Serum polar metabolites in male C57BL/6J mice fed high-fat versus control diet after weaning

Male C57BL/6J mice born to mothers on control diet were fed either a high-fat or a control diet from weaning, and serum was collected at 11–12 weeks of age. This comparison is the offspring-diet arm of a maternal-obesity study and shows the effect of the animal's own high-fat feeding.

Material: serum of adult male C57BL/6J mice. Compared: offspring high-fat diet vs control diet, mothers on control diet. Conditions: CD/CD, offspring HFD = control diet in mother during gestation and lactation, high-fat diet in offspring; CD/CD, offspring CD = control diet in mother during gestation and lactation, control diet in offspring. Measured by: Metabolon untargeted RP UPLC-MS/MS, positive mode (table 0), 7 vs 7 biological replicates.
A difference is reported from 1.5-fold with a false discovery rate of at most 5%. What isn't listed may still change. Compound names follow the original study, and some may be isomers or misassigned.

Of 231 compounds compared, 12 were higher and 10 lower in “CD/CD, offspring HFD” than in “CD/CD, offspring CD”.

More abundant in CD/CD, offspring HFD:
- CMP  2.5x, 7/7 agree
- CAR 4:0;OH  2.5x, 7/7 agree
- N-Acetylglycine  2.1x, 7/7 agree
- CAR 6:0  2.1x, 7/7 agree
- N-Acetyl-1-methylhistidine (tentative)  1.9x, 7/7 agree
- 1-Methylhistidine  1.8x, 7/7 agree
- Phosphate  1.8x, 7/7 agree
- CAR 3:0  1.7x, 7/7 agree
- CAR 2:0  1.7x, 7/7 agree
- Phosphocholine  1.7x, 7/7 agree
- 5-Methylcytidine  1.6x, 7/7 agree
- Isocitric acid  1.5x, 7/7 agree

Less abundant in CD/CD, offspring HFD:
- 2-Aminoheptanoic acid  25x, 7/7 agree
- Methionine sulfone  4x, 6/6 agree
- Methyl indole-3-acetate  3.5x, 7/7 agree
- Methyl glucopyranoside  2.7x, 7/7 agree
- N-alpha-Acetylornithine  2.3x, 7/7 agree
- Methionine sulfoxide  2.3x, 7/7 agree
- gamma-Glutamylmethionine  1.7x, 7/7 agree
- Ornithine  1.7x, 7/7 agree
- Picolinic acid  1.6x, 7/7 agree
- Threonine  1.5x, 7/7 agree

Short- and medium-chain acylcarnitines (acetyl-, propionyl-, hydroxybutyryl- and hexanoylcarnitine) are higher on high-fat diet, in line with increased fatty acid oxidation. Lower levels of compounds such as methyl glucopyranoside, 2-aminoheptanoic acid and methionine sulfoxide/sulfone likely reflect the different composition of the two diets as well as metabolism. The diets differ in more than fat content, so diet-derived compounds track intake.